Cacng5 Voltage-dependent calcium channel gamma-5 subunit in Mus musculus

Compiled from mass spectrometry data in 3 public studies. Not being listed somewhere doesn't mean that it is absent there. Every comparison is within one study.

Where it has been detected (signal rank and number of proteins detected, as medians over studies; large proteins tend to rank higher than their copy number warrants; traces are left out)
  cerebellum: #2200 of 6500 (2 studies, 2100 to 2400)

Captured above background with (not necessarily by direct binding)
  PSD95 intrabody-TurboID vs control TurboID, wild-type mice, 1 month, in biotinylated proteins captured from hippocampal CA1 pyramidal neurons of mice: 2.5× (n=4)
  PSD95-TurboID in stratum oriens vs control TurboID, in biotinylated proteins captured from hippocampal CA1 of mice: 4× (n=4)